PC 20:1_18:2

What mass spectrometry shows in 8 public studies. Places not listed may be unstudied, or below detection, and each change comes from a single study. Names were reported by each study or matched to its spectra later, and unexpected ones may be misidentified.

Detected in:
* left ventricle (Homo sapiens)	2 studies
* ear skin (Mus musculus)	2 studies
* aerial parts (Arabidopsis thaliana)	1 study
* skeletal muscle (Danio rerio)	1 study
* blood plasma (Homo sapiens)	1 study
* liver (Macaca fascicularis)	1 study
* blood serum (Macaca fascicularis)	1 study
* hepatic portal vein serum (Macaca fascicularis)	1 study
* adrenal gland (Mus musculus)	1 study
* brown adipose tissue (Mus musculus)	1 study
* kidney (Mus musculus)	1 study
* liver (Mus musculus)	1 study
* skeletal muscle (Mus musculus)	1 study
* small intestine (Mus musculus)	1 study
* white adipose tissue (Mus musculus)	1 study
* aerial parts (Oryza sativa)	1 study
* aerial parts (Solanum melongena)	1 study

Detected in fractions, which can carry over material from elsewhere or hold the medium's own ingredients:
* skeletal muscle, mitochondria (Mus musculus)	1 study

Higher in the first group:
* Spade vs wild type at 10 weeks — ear skin of mice at 10 weeks of age — 2× (n=3)
* Fads2 knockout vs wild type — liver of 8-10 week old male C57BL/6J mice — 2× (n=3)